== Metabolites identified across pooled tissues of Chinese wisteria (Wisteria sinensis) ==

Chinese wisteria is a woody climbing legume grown widely as an ornamental. Extracts from several of its tissues were pooled and analysed by liquid chromatography with tandem mass spectrometry. Compounds were named by matching their fragmentation spectra against reference libraries.

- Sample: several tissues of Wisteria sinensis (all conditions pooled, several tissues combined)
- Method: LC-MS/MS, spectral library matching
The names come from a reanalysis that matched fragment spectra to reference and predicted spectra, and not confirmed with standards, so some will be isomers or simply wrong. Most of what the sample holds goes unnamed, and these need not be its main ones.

- 5'-Deoxy-5'-(methylsulfinyl)adenosine
- 5'-Methylthioadenosine
- Arginine
- Choline
- Guanine
- Homobutein
- Isoschaftoside
- Isoscoparin
- Jasmonic acid
- Loliolide
- N6,N6,N6-Trimethyllysine
- N6-Threonylcarbamoyladenosine
- Nothofagin
- Odoratin
- Pantothenic acid
- Phloretin
- Prunetin
- Riboflavin
- Sinapic acid
- Syringaldehyde
- Tetrahydroharman-3-carboxylic acid
- Thr-Phe
- Tryptophan
- Vicenin 2

Several of the matches are flavonoid C-glycosides (vicenin 2, isoschaftoside, isoscoparin), and the list also includes isoflavones such as prunetin and odoratin, a compound class characteristic of legumes. The plant hormone jasmonic acid and the carotenoid breakdown product loliolide were also matched. Because these names come from library matching alone, without reference standards, closely related isomers cannot be ruled out.